== Felis catus C1QBP – Complement component 1 Q subcomponent-binding protein, mitochondrial [A0A5F5XYD5] ==

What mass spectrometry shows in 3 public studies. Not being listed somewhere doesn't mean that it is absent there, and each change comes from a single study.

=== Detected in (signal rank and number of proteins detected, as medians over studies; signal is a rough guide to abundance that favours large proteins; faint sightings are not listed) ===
oocytes; no. 110 of 3200 (1 study)
connective tissue; no. 540 of 1800 (1 study)
heart; no. 360 of 530 (1 study)
skeletal muscle; no. 720 of 2100 (1 study)